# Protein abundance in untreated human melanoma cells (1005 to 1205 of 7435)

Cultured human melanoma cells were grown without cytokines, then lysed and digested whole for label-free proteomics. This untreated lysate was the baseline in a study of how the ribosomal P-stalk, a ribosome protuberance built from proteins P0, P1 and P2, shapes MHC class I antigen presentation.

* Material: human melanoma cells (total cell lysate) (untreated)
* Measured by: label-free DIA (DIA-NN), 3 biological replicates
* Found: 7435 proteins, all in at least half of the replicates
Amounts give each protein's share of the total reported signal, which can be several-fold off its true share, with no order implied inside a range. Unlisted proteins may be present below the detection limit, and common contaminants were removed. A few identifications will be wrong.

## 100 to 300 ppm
gene_name	protein_name
ABCE1	ATP-binding cassette sub-family E member 1
ACAT1	Acetyl-CoA acetyltransferase, mitochondrial
ACTR3B	Actin-related protein 3B
ADISSP	Adipose-secreted signaling protein
AGA	N(4)-(beta-N-acetylglucosaminyl)-L-asparaginase
AHCYL1/AHCYL2	S-adenosylhomocysteine hydrolase-like protein 1
AIP	AH receptor-interacting protein
AKR1A1	Aldo-keto reductase family 1 member A1
AKR7A2	Aflatoxin B1 aldehyde reductase member 2
AP2A1	AP-2 complex subunit alpha-1
APIP	Methylthioribulose-1-phosphate dehydratase
ARHGEF1	Rho guanine nucleotide exchange factor 1
ASNS	Asparagine synthetase [glutamine-hydrolyzing]
ATP6V0D1	V-type proton ATPase subunit d 1
BLMH	Bleomycin hydrolase
BSG	Basigin
BTF3	Transcription factor BTF3
BYSL	Bystin
CARHSP1	Calcium-regulated heat-stable protein 1
CARM1	Histone-arginine methyltransferase CARM1
CDH1	Cadherin-1
CDK4	Cyclin-dependent kinase 4
CELF1	CUGBP Elav-like family member 1
CHD4	Chromodomain-helicase-DNA-binding protein 4
CHMP2A	Charged multivesicular body protein 2a
CKAP5	Cytoskeleton-associated protein 5
CLINT1	Clathrin interactor 1
CMAS	N-acylneuraminate cytidylyltransferase
CNBP	CCHC-type zinc finger nucleic acid binding protein
CNTRL	Centriolin
COPS7A	COP9 signalosome complex subunit 7a
COPZ1	Coatomer subunit zeta-1
COX6B1	Cytochrome c oxidase subunit 6B1
CPSF6	Cleavage and polyadenylation specificity factor subunit 6
CRK	Adapter molecule crk
CTSZ	Cathepsin Z
CUL1	Cullin-1
CUL3	Cullin-3
CYFIP1	Cytoplasmic FMR1-interacting protein 1
CZIB	CXXC motif containing zinc binding protein
DBN1	Drebrin
DCTD	Deoxycytidylate deaminase
DDX23	Probable ATP-dependent RNA helicase DDX23
DDX42	ATP-dependent RNA helicase DDX42
DIABLO	Diablo IAP-binding mitochondrial protein
DIP2B	Disco-interacting protein 2 homolog B
DNAJA1	DnaJ homolog subfamily A member 1
DNAJA2	DnaJ homolog subfamily A member 2
DNAJC8	DnaJ homolog subfamily C member 8
DNPH1	5-hydroxymethyl-dUMP N-hydrolase
DPM1	Dolichol-phosphate mannosyltransferase subunit 1
DPP7	Dipeptidyl peptidase 2
DPYSL3	Dihydropyrimidinase-related protein 3
DR1	Protein Dr1
DYNC1LI1	Cytoplasmic dynein 1 light intermediate chain 1
ECPAS	Proteasome adapter and scaffold protein ECM29
EDF1	Endothelial differentiation-related factor 1
EDNRB	Endothelin receptor type B
EHD4	EH domain-containing protein 4
EIF2B1	Translation initiation factor eIF2B subunit alpha
EIF2B5	Translation initiation factor eIF2B subunit epsilon
ENO2	Gamma-enolase
EPB41L3	Band 4.1-like protein 3
ERAP2	Endoplasmic reticulum aminopeptidase 2
FHL2	Four and a half LIM domains protein 2
FUCA2	Plasma alpha-L-fucosidase
GFUS	GDP-L-fucose synthase
GLB1	Beta-galactosidase
GLOD4	Glyoxalase domain-containing protein 4
GLUD1/GLUD2	Glutamate dehydrogenase 1, mitochondrial
GMPPB	Mannose-1-phosphate guanylyltransferase catalytic subunit beta
GNAI2	Guanine nucleotide-binding protein G(i) subunit alpha-2
GPD1L	Glycerol-3-phosphate dehydrogenase 1-like protein
GTF2F1	General transcription factor IIF subunit 1
GYS1	Glycogen [starch] synthase, muscle
H2BC5/H2BC4/H2BC18/…	Histone H2B type 1-D
HEBP1	Heme-binding protein 1
HEXIM1	Protein HEXIM1
HK2	Hexokinase-2
HNRNPDL	Heterogeneous nuclear ribonucleoprotein D-like
HNRNPL	Heterogeneous nuclear ribonucleoprotein L
HNRNPUL2	Heterogeneous nuclear ribonucleoprotein U-like protein 2
HPRT1	Hypoxanthine-guanine phosphoribosyltransferase
HSPA2	Heat shock-related 70 kDa protein 2
HTATSF1	17S U2 SnRNP complex component HTATSF1
IMPDH1	Inosine-5'-monophosphate dehydrogenase 1
INTS5	Integrator complex subunit 5
IPO9	Importin-9
IRGQ	Immunity-related GTPase family Q protein
ITGB1	Integrin beta-1
ITPA	Inosine triphosphate pyrophosphatase
LAMC1	Laminin subunit gamma-1
LIPA	Lysosomal acid lipase/cholesteryl ester hydrolase
LMAN2	Vesicular integral-membrane protein VIP36
LYPLA1	Acyl-protein thioesterase 1
LZIC	Protein LZIC
MANF	Mesencephalic astrocyte-derived neurotrophic factor
MESD	LRP chaperone MESD
MTA2	Metastasis-associated protein MTA2
MVP	Major vault protein
NAA16/NAA15	N-alpha-acetyltransferase 16, NatA auxiliary subunit
NCBP2	Nuclear cap-binding protein subunit 2
NEU1	Sialidase-1
NIT1	Deaminated glutathione amidase
NOSIP	Nitric oxide synthase-interacting protein
NRP2	Neuropilin-2
NTPCR	Cancer-related nucleoside-triphosphatase
NUP155	Nuclear pore complex protein Nup155
NUP93	Nuclear pore complex protein Nup93
P3H1	Prolyl 3-hydroxylase 1
PBDC1	Protein PBDC1
PDE12	2',5'-phosphodiesterase 12
PDLIM5	PDZ and LIM domain protein 5
PDLIM7	PDZ and LIM domain protein 7
PES1	Pescadillo homolog
PFKP	ATP-dependent 6-phosphofructokinase, platelet type
PITPNB	Phosphatidylinositol transfer protein beta isoform
PLAT	Tissue-type plasminogen activator
PLEC	Plectin
PLOD1	Procollagen-lysine,2-oxoglutarate 5-dioxygenase 1
PLOD2	Procollagen-lysine,2-oxoglutarate 5-dioxygenase 2
POLR2K	DNA-directed RNA polymerases I, II, and III subunit RPABC4
PPCS	Phosphopantothenate--cysteine ligase
PPIL1	Peptidyl-prolyl cis-trans isomerase-like 1
PPM1F	Protein phosphatase 1F
PPP1CA	Serine/threonine-protein phosphatase PP1-alpha catalytic subunit
PPP1R12A	Protein phosphatase 1 regulatory subunit 12A
PRPF6	Pre-mRNA-processing factor 6
PSMB8	Proteasome subunit beta type-8
PSMB9	Proteasome subunit beta type-9
PSMD5	26S proteasome non-ATPase regulatory subunit 5
PSMD9	26S proteasome non-ATPase regulatory subunit 9
PSPH	Phosphoserine phosphatase
PTTG1IP	Pituitary tumor-transforming gene 1 protein-interacting protein
RAB14	Ras-related protein Rab-14
RAB2A/RAB2B	Ras-related protein Rab-2A
RAD50	DNA repair protein RAD50
RANBP3	Ran-binding protein 3
RAP1GDS1	Rap1 GTPase-GDP dissociation stimulator 1
RBM14	RNA-binding protein 14
RBM39	RNA-binding protein 39
RBX1	E3 ubiquitin-protein ligase RBX1
RPE	Ribulose-phosphate 3-epimerase
RSU1	Ras suppressor protein 1
SARS1	Serine--tRNA ligase, cytoplasmic
SART3	Spliceosome associated factor 3, U4/U6 recycling protein
SCPEP1	Retinoid-inducible serine carboxypeptidase
SEC13	Protein SEC13 homolog
SEC23B	Protein transport protein Sec23B
SELENBP1	Methanethiol oxidase
SERBP1	SERPINE1 mRNA-binding protein 1
SERPINA3	Alpha-1-antichymotrypsin
SERPINB1	Leukocyte elastase inhibitor
SERPINB2	Plasminogen activator inhibitor 2
SF3B1	Splicing factor 3B subunit 1
SFPQ	Splicing factor, proline- and glutamine-rich
SH3GL1	Endophilin-A2
SKIC3	Superkiller complex protein 3
SLC25A4/SLC25A6	ADP/ATP translocase 1
SLC25A5/SLC25A6	ADP/ATP translocase 2
SMARCB1	SWI/SNF-related matrix-associated actin-dependent regulator of chromatin subfamily B member 1
SMC2	Structural maintenance of chromosomes protein 2
SMC4	Structural maintenance of chromosomes protein 4
SNRPA1	U2 small nuclear ribonucleoprotein A'
SPART	Spartin
SRP54	Signal recognition particle subunit SRP54
SRP68	Signal recognition particle subunit SRP68
SRP72	Signal recognition particle subunit SRP72
SRP9	Signal recognition particle 9 kDa protein
STAT3	Signal transducer and activator of transcription 3
STK25/STK26/STK24	Serine/threonine-protein kinase 25
SUPT5H	Transcription elongation factor SPT5
SYNCRIP	Heterogeneous nuclear ribonucleoprotein Q
SYNGR2	Synaptogyrin-2
TBCB	Tubulin-folding cofactor B
TBCD	Tubulin-specific chaperone D
TM9SF2	Transmembrane 9 superfamily member 2
TMEM109	Voltage-gated monoatomic cation channel TMEM109
TMEM33	Transmembrane protein 33
TPM2/TPM4	Tropomyosin beta chain
TPM4	Tropomyosin alpha-4 chain
TRAP1	Heat shock protein 75 kDa, mitochondrial
TRIM25	E3 ubiquitin/ISG15 ligase TRIM25
TRIP13	Pachytene checkpoint protein 2 homolog
TUBA8	Tubulin alpha-8 chain
TXNRD1	Thioredoxin reductase 1, cytoplasmic
UBAP2	Ubiquitin-associated protein 2
UBE2H	Ubiquitin-conjugating enzyme E2 H
UBE3C	Ubiquitin-protein ligase E3C
UBR4	E3 ubiquitin-protein ligase UBR4
UCHL3	Ubiquitin carboxyl-terminal hydrolase isozyme L3
USP9Y/USP9X	Ubiquitin carboxyl-terminal hydrolase 9Y
VAMP7	Vesicle-associated membrane protein 7
VCL	Vinculin
WASL	Actin nucleation-promoting factor WASL
WDFY1	WD repeat and FYVE domain-containing protein 1
WDR26	WD repeat-containing protein 26
XPNPEP1	Xaa-Pro aminopeptidase 1
YKT6	Synaptobrevin homolog YKT6
ZNRD2	Protein ZNRD2
ZYX	Zyxin